aroC (Chorismate synthase), Bacteroides thetaiotaomicron

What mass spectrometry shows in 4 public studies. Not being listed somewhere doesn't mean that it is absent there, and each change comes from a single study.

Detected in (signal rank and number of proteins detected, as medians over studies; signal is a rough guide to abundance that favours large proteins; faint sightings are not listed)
• cultured cells (Bacteroides thetaiotaomicron with Agathobacter rectalis)	rank 240 of 2000 (1 study)
• cultured cells	rank 250 of 1900 (4 studies, 220 to 290)

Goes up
• whole cells of Bacteroides thetaiotaomicron VPI-5482 | BT1221 (G6PDH) deletion vs wild type | 1.5x (n=6)